Xenopus tropicalis 40S ribosomal protein S6 (rps6)

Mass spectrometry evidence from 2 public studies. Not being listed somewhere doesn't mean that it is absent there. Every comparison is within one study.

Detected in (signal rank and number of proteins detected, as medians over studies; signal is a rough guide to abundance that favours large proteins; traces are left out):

- toe tip with claw | rank 280 of 2100 (1 study)
- embryo | rank 320 of 1900 (1 study)
- back skin | rank 340 of 2100 (1 study)
- toe tip | rank 390 of 2300 (1 study)